Title: Cavia porcellus BCAT2 (Branched-chain-amino-acid aminotransferase)

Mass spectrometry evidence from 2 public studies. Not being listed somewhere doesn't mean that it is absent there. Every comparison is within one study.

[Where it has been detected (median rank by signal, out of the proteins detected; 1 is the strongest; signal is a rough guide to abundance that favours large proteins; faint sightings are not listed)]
  sclera; rank 1800 of 6100 (1 study)
  cochlea; rank 860 of 1300 (1 study)
  choroid; rank 2900 of 6700 (1 study)